# Mus musculus Tmbim6 (Bax inhibitor 1)

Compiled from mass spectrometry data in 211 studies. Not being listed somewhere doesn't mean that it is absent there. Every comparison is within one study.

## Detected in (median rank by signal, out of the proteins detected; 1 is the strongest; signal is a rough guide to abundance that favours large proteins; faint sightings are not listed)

liver-recruited macrophages — no. 610 of 4600 (1 study)
gonadal white adipocytes — no. 970 of 7600 (1 study)
peritoneal macrophages — no. 1000 of 6800 (1 study)
spinal cord macrophages — no. 1300 of 8400 (1 study)
natural killer cells — no. 1200 of 4600 (1 study)
cultured microglia — no. 1700 of 7000 (1 study)
visceral adipose tissue — no. 2100 of 8700 (1 study)
BV-2 cells — no. 1900 of 7100 (2 studies, 340 to 3400)
subcutaneous adipose tissue — no. 2100 of 8700 (1 study)
gastric epithelial cells — no. 1500 of 4400 (1 study)
pancreatic cancer cells — no. 2000 of 7100 (1 study)
C2C12 cells — no. 2000 of 7200 (1 study)
liver — no. 1800 of 5300 (55 studies, middle half 1500 to 2200)
superior mesenteric artery — no. 1200 of 2400 (1 study)
splenic red pulp macrophages — no. 2000 of 6400 (1 study)
epididymal white adipose tissue — no. 2100 of 6700 (2 studies, 1800 to 2300)
small intestine — no. 2100 of 6900 (1 study)
kidney glomerulus — no. 2500 of 8800 (1 study)
colon — no. 2300 of 7500 (3 studies, 1500 to 3700)
pancreas — no. 2300 of 7400 (2 studies)
primary hepatocytes — no. 1900 of 4900 (2 studies, 1700 to 2100)
Hepa 1-6 cells — no. 2400 of 7800 (1 study)
lymph node fibroblastic reticular cells — no. 1400 of 2800 (1 study)
hepatocytes — no. 1800 of 3900 (3 studies, 840 to 2200)
microglia — no. 2300 of 6100 (8 studies, middle half 1900 to 3000)
bone marrow — no. 2200 of 5800 (2 studies, 1800 to 2700)
spinal cord stem cell cultures — no. 2600 of 7700 (1 study)
marginal zone B cells — no. 2100 of 4900 (1 study)
splenic marginal zone B cells — no. 2100 of 4900 (1 study)
quadriceps muscle — no. 1900 of 4200 (2 studies, 1200 to 2700)
brown adipose tissue — no. 2300 of 6000 (4 studies, 2200 to 2600)
blood myeloid cells — no. 2400 of 6000 (1 study)
3T3-L1 adipocytes — no. 1500 of 2200 (1 study)
NIH-3T3 cells — no. 2600 of 6800 (1 study)
kidney tubules — no. 2600 of 6100 (2 studies, 2000 to 3100)
intestine — no. 2900 of 7600 (3 studies, 1400 to 3000)
tenocytes — no. 2600 of 6200 (1 study)
lung — no. 2900 of 7300 (8 studies, middle half 2700 to 3600)
jejunum — no. 3000 of 7600 (2 studies, 1600 to 4300)
pancreatic epithelial cells — no. 2500 of 5400 (1 study)
pancreatic islets — no. 3200 of 8500 (2 studies, 3100 to 3300)
preosteoclasts — no. 2600 of 5600 (1 study)
γδT17 cells — no. 2700 of 6100 (1 study)
colon epithelial cells — no. 2400 of 4700 (3 studies, 1400 to 4400)
tendon — no. 2100 of 3600 (1 study)
pericytes — no. 2500 of 5000 (1 study)
lineage-negative bone marrow cells — no. 2300 of 4000 (1 study)
cortical thymic epithelial cells — no. 1900 of 2900 (1 study)
intestinal organoids — no. 2600 of 5300 (2 studies, 2400 to 2800)
muscle — no. 2100 of 3500 (1 study)
gastrocnemius muscle — no. 2300 of 4100 (3 studies, 1900 to 2800)
bone marrow-derived macrophages — no. 2900 of 6300 (3 studies, 2700 to 3600)
CD8+ T cells — no. 3100 of 6900 (6 studies, 2100 to 4400)
embryonic fibroblasts — no. 3100 of 6900 (9 studies, middle half 2400 to 3700)
heart — no. 2800 of 5700 (6 studies, 820 to 4800)
glomerulus — no. 3300 of 7400 (2 studies, 3000 to 3600)
MutuDC cells — no. 3100 of 6400 (1 study)
macrophages — no. 2900 of 5500 (2 studies, 2800 to 2900)
IMG microglial cells — no. 3400 of 7700 (2 studies, 3100 to 3800)
AML cells — no. 2900 of 5600 (1 study)
CD4+ T cells — no. 3400 of 7400 (3 studies, 3100 to 3700)
cardiac outflow tract — no. 3100 of 6200 (1 study)
muscle-tendon junction — no. 2300 of 3400 (1 study)
kidney — no. 3000 of 5700 (17 studies, middle half 2500 to 3400)
skin fibroblasts — no. 2900 of 5400 (1 study)
cardiomyocytes — no. 3000 of 5800 (2 studies, 2400 to 3700)
AML12 cells — no. 2600 of 4100 (3 studies, 2300 to 4000)
ileum — no. 3300 of 6100 (1 study)
bEnd.3 cells — no. 3100 of 5300 (2 studies, 2900 to 3200)
small intestine epithelium — no. 2900 of 4900 (1 study)
skeletal muscle — no. 3000 of 4900 (2 studies, 2000 to 3900)
intestinal epithelial cells — no. 3700 of 7300 (1 study)
bone marrow inflammatory monocytes — no. 3600 of 6700 (1 study)
stomach — no. 3900 of 8000 (2 studies, 3800 to 4100)
fibroblasts — no. 3600 of 6400 (2 studies, 3200 to 3900)
embryonic stem cells — no. 3400 of 5600 (2 studies, 2400 to 4300)
astrocytes — no. 3700 of 6800 (2 studies, 3500 to 4000)
hippocampal neurons — no. 3900 of 7300 (2 studies, 3000 to 4800)
ovary — no. 3800 of 6900 (2 studies, 2200 to 5500)
thoracic aorta — no. 4200 of 7900 (1 study)
retina — no. 4200 of 7500 (2 studies, 3200 to 5200)
brain endothelial cells — no. 4100 of 7200 (1 study)
cytotoxic T cells — no. 4000 of 6800 (2 studies, 3900 to 4100)
proximal colon — no. 3800 of 5900 (1 study)
spleen — no. 4400 of 8100 (5 studies, 2900 to 5100)
MEF cells — no. 3500 of 5100 (1 study)
colon epithelium (Mus musculus with Citrobacter rodentium) — no. 4100 of 6300 (1 study)
brain — no. 4700 of 8300 (1 study)
adipose tissue — no. 4300 of 6500 (1 study)
forearm bone — no. 4400 of 6400 (1 study)
T cells — no. 4800 of 7400 (1 study)
testis — no. 5400 of 9500 (2 studies, 5200 to 5600)
Th2 cells — no. 4700 of 7100 (1 study)
hepatoma cells — no. 6000 of 8600 (1 study)
glomeruli — no. 6400 of 9700 (1 study)

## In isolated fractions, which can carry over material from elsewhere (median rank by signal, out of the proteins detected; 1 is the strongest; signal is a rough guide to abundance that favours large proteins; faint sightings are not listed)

adipocytes, extracellular vesicles — no. 340 of 1800 (1 study)
liver, membranes — no. 660 of 2400 (1 study)
liver, mitochondria — no. 770 of 2700 (1 study)
liver, nuclear extract — no. 1400 of 6500 (1 study)
bone marrow, membranes — no. 2500 of 8500 (1 study)

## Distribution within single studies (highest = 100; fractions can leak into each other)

liver 100, kidney 37, brain 13
fractions of neural stem cells: nucleus 100, whole 37, cytosol 19
fractions of 4T1 cells: motile vesicles 100, blebbisomes 29, 2800 g pellet 20, large extracellular vesicles 8, down to small extracellular vesicles 2

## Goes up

obese vs lean mice, ultracentrifugation-isolated AdEVs — adipocyte-derived extracellular vesicles from epididymal white adipose tissue of male C57BL/6J mice, isolated by ultracentrifugation — 2.4× (n=4)
MYCi361 vs untreated, both activated — primary B cells from mouse lymph nodes — 1.7× (n=3)
Usp30 knockout vs wild type, IL-2 maintained — in vitro activated cytotoxic T lymphocytes from mouse, maintained in IL-2 — 3.5× (n=4)
CYLD-deficient vs wild-type, day 3 of reprogramming — mouse embryonic fibroblasts and early iPSC colonies during reprogramming with Yamanaka factors — 1.8× (n=3)
CYLD-deficient vs wild-type, day 4 of reprogramming — mouse embryonic fibroblasts and early iPSC colonies during reprogramming with Yamanaka factors — 1.8× (n=3)
72 h of epiblast-like cell induction vs untreated — mouse embryonic stem cells (E14TG2a) differentiated towards epiblast-like cells — 1.7× (n=4)
LPS (12 h) vs untreated — immortalised bone marrow-derived macrophages (iBMDM) from mice, control sgRNA — 1.8× (n=4)
differentiated enterocyte-like state (Wnt inhibition with IWP-2) vs crypt-like state (Wnt stimulation with CHIR99021) — mini-gut organoids grown from mouse Lgr5+ intestinal stem cells in Matrigel — 3.3× (n=3)
differentiated (Wnt inhibition, IWP-2) vs crypt-like (Wnt stimulation, CHIR99021) — mini-gut organoids grown in Matrigel from mouse Lgr5+ intestinal stem cells — 3.5× (n=3)
Slc6a6 (TauT) knockout vs wild type — Lin-negative leukemia stem cells sorted from spleens of leukemic mice — 2.2× (n=5)
Neisseria OMVs (50 µg/mL, 24 h) vs PBS — mouse macrophages in culture — 3.2× (n=3)
LPS (100 ng/ml, 24 h) vs untrained — macrophages differentiated in culture from mouse Hoxb8 progenitors with M-CSF — 1.7× (n=4)
poly(I:C) (10 µg/ml, 24 h) vs untrained — macrophages differentiated in culture from mouse Hoxb8 progenitors with M-CSF — 1.8× (n=4)
zygotene vs leptotene spermatocytes — sorted male germ cells from mouse testis — 3.8× (n=3)
early pachytene vs zygotene spermatocytes — sorted male germ cells from mouse testis — 2.9× (n=3)

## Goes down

50 uM H2O2 for 12 h vs untreated — mouse 661W photoreceptor-derived cells — 2.2× (n=3)
anti-IgM + IL-4 (40 h) vs naive — B cells purified from lymph nodes of adult C57BL/6 mice — 2.5× (n=3)
4 weeks vs 1 week of age — brain of C57BL/6J mice — 1.5× (n=9)
CD3/CD28 stimulation for 48 h vs not stimulated, Foxk1 knockout — CD8+ T cells from wild-type mice — 1.6× (n=4)
day 3 vs day 0 of reprogramming, wild-type — mouse embryonic fibroblasts and early iPSC colonies during reprogramming with Yamanaka factors — 4.8× (n=3)
day 3 vs day 0 of reprogramming, CYLD-deficient — mouse embryonic fibroblasts and early iPSC colonies during reprogramming with Yamanaka factors — 2.7× (n=3)
200 nM halofuginone (5 h) vs untreated, in eIF2α S/S cells — mouse embryonic fibroblasts with wild-type eIF2α (S/S) — 1.3× (n=2)
200 nM halofuginone (5 h) vs untreated, in eIF2α A/A cells — mouse embryonic fibroblasts with non-phosphorylatable eIF2α (S51A, A/A) — 1.5× (n=2)
medium from Atg7 knockout adipocytes vs medium from wild type adipocytes, both on high-fat diet — medium conditioned for 24 h by gonadal white adipose tissue adipocytes from high-fat-diet-fed mice — 2.8× (n=4)
hepatocyte Tsc1 knockout with RagA GTP vs wild type — livers of adult female mice after 24 h fasting — 1.5× (n=4)
32 °C vs 37 °C, both in 350 mOsm/l medium — quiescent primary lung fibroblasts from mice, grown to confluence in culture — 2.1× (n=2)
IL-4 vs untreated — cultured primary mouse mast cells — 1.9× (n=4)
IL-4 and IL-33 vs untreated — cultured primary mouse mast cells — 1.5× (n=4)
low arginine vs normal arginine medium, both with DMSO — mouse MBEC4 brain microvascular endothelial cells — 1.9× (n=3)
CpG vs mock — MutuDC dendritic cell line from mouse — 2.1× (n=3)
siRNA knockdown vs negative control siRNA — cultured NG2-positive pericytes from mouse skin — 1.8× (n=3)
heat stress vs control — mouse RAW264.7 macrophage cells — 1.7× (n=3)
smooth muscle-specific LRP1 knockout vs wild type — superior mesenteric artery of 14-week-old mice — 2.5× (n=4)

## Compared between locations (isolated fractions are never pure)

MoVes vs small EVs — extracellular vesicles from mouse 4T1 breast cancer cells — 47× higher (n=3)
MoVes vs large EVs — extracellular vesicles from mouse 4T1 breast cancer cells — 11× higher (n=3)
brain capillary fraction vs whole brain lysate — Mus musculus — 5.1× higher (n=4)
kidney vs liver, ZT4 — Mus musculus nuclear extract — 4.9× lower (n=3)
kidney vs liver, ZT7 — Mus musculus nuclear extract — 5.6× lower (n=3)
liver vs brain — Mus musculus — 3.1× higher (n=2)
liver vs brain — Mus musculus — 7.6× higher (n=2)
lung vs kidney — Mus musculus — 1.5× lower (n=3)
lung vs liver — Mus musculus membranes — 1.8× higher (n=3)
lung vs liver, ZT7 — Mus musculus nuclear extract — 3.5× lower (n=3)
nucleus vs whole cell input — mouse neural stem cells — 2.7× higher (n=4)
nucleus vs cytosol — mouse neural stem cells — 5.1× higher (n=4)